N-alpha-Acetyllysine

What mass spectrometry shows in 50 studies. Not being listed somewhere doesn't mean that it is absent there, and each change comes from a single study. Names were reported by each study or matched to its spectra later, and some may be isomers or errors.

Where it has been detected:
- blood plasma (Homo sapiens) — 5 studies
- liver (Mus musculus) — 5 studies
- urine (Homo sapiens) — 3 studies
- blood serum (Canis lupus familiaris) — 2 studies
- blood serum (Homo sapiens) — 2 studies
- feces (Homo sapiens) — 2 studies
- blood plasma (Mus musculus) — 2 studies
- heart (Mus musculus) — 2 studies
- cerebrospinal fluid (Mus musculus) — 2 studies
- hippocampus (Rattus norvegicus) — 2 studies
- whole animal (Aphaenogaster picea) — 1 study
- uterine fluid (Bos taurus) — 1 study
- cultured cells (Candida albicans) — 1 study
- root (Cynodon transvaalensis with Belonolaimus longicaudatus) — 1 study
- embryo (Danio rerio) — 1 study
- larva (Danio rerio) — 1 study
- pancreas (Homo sapiens) — 1 study
- liver (Homo sapiens) — 1 study
- pluripotent stem cells (Homo sapiens) — 1 study
- induced neurons (Homo sapiens) — 1 study
- muscle (Homo sapiens) — 1 study
- HT-29 cells (Homo sapiens) — 1 study
- breast milk (Homo sapiens) — 1 study
- HOG cells (Homo sapiens) — 1 study
- blood (Homo sapiens) — 1 study
- A549 cells (Homo sapiens) — 1 study
- A549 cells (Homo sapiens with Rickettsia parkeri) — 1 study
- colorectal cancer cells (Homo sapiens) — 1 study
- clear cell renal cell carcinoma (Homo sapiens) — 1 study
- kidney (Homo sapiens) — 1 study
- cultured cells (Mortierella alpina) — 1 study
- CD8+ T cells (Mus musculus) — 1 study
- intestinal epithelial cells (Mus musculus) — 1 study
- Fh1fl/fl cells (Mus musculus) — 1 study
- Fh1-/- cells (Mus musculus) — 1 study
- kidney (Mus musculus) — 1 study
- blood serum (Mus musculus) — 1 study
- brain (Mus musculus) — 1 study
- hypothalamus (Rattus norvegicus) — 1 study
- brain (Rattus norvegicus) — 1 study
- amniotic fluid (Rattus norvegicus) — 1 study
- flag leaf (Triticum aestivum) — 1 study
- endosperm (Zea mays) — 1 study
- kernel (Zea mays) — 1 study
- dental plaque (microbial community with Homo sapiens) — 1 study
- small intestine lumen (microbial community with Homo sapiens) — 1 study
- stool (microbial community with Homo sapiens) — 1 study

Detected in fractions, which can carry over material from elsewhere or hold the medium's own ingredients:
- cultured cells, ethyl acetate extract of culture broth (Escherichia coli) — 1 study
- breast milk, fat fraction (Homo sapiens) — 1 study
- breast milk, skim fraction (Homo sapiens) — 1 study

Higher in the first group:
- diabetic vs healthy, both fasted, in serum of pet dogs: 2.2× (n=9)
- high temperature vs control temperature, 7 days, in flag leaves of bread wheat cultivar Sonalika: 2.5× (n=6)
- high temperature vs control temperature, 7 days, in flag leaves of stay-green bread wheat genotype: 2.8× (n=6)
- prenatal rapamycin vs vehicle in Tsc1 knockout, in kidneys of newborn (P0) mice: 2.2× (n=5)
- ndufs2-/- vs wild type, in whole 7-day-old zebrafish larvae: 3.1× (n=3)
- intermittent fasting vs ad libitum feeding, in wild-type mice, in liver of adult mice: 2× (n=4)

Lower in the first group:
- embryonic (E14.5) CSF vs adult female CSF, both fresh, in fresh cerebrospinal fluid of CD-1 mice vs fresh cerebrospinal fluid of adult CD-1 mice: 2.5× (n=4)
- embryonic (E14.5) CSF vs adult male CSF, both fresh, in fresh cerebrospinal fluid of CD-1 mice vs fresh cerebrospinal fluid of adult CD-1 mice: 2.2× (n=4)
- embryonic (E14.5) CSF vs adult male CSF, both frozen, in frozen cerebrospinal fluid of CD-1 mice vs frozen cerebrospinal fluid of adult CD-1 mice: 1.8× (n=4)
- IDH1 R132H vs empty vector, both with DMSO, in human HOG oligodendroglioma cells expressing IDH1 R132H vs human HOG oligodendroglioma cells expressing empty vector: 2.4× (n=8)
- nephron progenitor Tsc1 knockout vs wild type, both vehicle, in kidneys of newborn (P0) mice: 2.4× (n=7)
- high-fat diet with 1.5% BHA vs high-fat diet alone, in liver of adult male and female C57BL/6J mice: 2.5× (n=14)